**Valyl-Asparagine**

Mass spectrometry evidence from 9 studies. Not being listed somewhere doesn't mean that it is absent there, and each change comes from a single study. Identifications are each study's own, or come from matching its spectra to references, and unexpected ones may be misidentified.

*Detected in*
- feces (Homo sapiens): 2 studies
- cultured cells (Eggerthella lenta): 1 study
- cultured cells (Fusobacterium nucleatum): 1 study
- jejunum lumen (Homo sapiens): 1 study
- intestinal lumen (Homo sapiens): 1 study
- stool (Homo sapiens): 1 study
- A549 cells (Homo sapiens): 1 study
- A549 cells (Homo sapiens with Rickettsia parkeri): 1 study
- hippocampus (Mus musculus): 1 study
- hypothalamus (Mus musculus): 1 study
- medulla (Mus musculus): 1 study
- midbrain (Mus musculus): 1 study
- olfactory bulb (Mus musculus): 1 study
- pons (Mus musculus): 1 study
- thalamus (Mus musculus): 1 study
- basal ganglia (Mus musculus): 1 study
- cultured cells (Veillonella parvula): 1 study
- feces (microbial community with Homo sapiens): 1 study

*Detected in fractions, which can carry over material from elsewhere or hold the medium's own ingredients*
- cultured cells, culture medium (Veillonella parvula): 1 study

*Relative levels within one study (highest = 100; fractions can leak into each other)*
- Mus musculus: midbrain 100, pons 76, cerebellum 74, medulla 74, down to hippocampus 19

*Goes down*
- 16 weeks vs 3 weeks old, in cerebellum of male and female C57BL/6NCrl mice: 4.4× (n=16)